**Methanococcus maripaludis Tungsten containing formylmethanofuran dehydrogenase, subunit D (fwdD)**

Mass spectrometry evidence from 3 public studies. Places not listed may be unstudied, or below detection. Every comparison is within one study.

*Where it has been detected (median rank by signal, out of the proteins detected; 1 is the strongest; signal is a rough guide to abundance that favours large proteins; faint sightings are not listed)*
  cultured cells (Methanococcus maripaludis with Desulfovibrio vulgaris): #120 of 3000 (1 study)
  cultured cells: #130 of 730 (3 studies, 110 to 130)

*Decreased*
  HR2 coculture sample 300 vs ancestral coculture [syntrophic coculture of Methanococcus maripaludis and Desulfovibrio vulgaris]: 2-fold (n=5)
  HR2 coculture sample 1000 vs ancestral coculture [syntrophic coculture of Methanococcus maripaludis and Desulfovibrio vulgaris]: 2.6-fold (n=5)